GlcCer 18:1;O2/14:0

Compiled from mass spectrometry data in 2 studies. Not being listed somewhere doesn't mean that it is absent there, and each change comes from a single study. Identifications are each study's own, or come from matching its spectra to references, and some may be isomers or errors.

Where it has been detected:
liver (Homo sapiens)  1 study
blood plasma (Homo sapiens)  1 study
urine (Homo sapiens)  1 study

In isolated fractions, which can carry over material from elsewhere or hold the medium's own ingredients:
corpus luteum, lipid droplets (Bos taurus)  1 study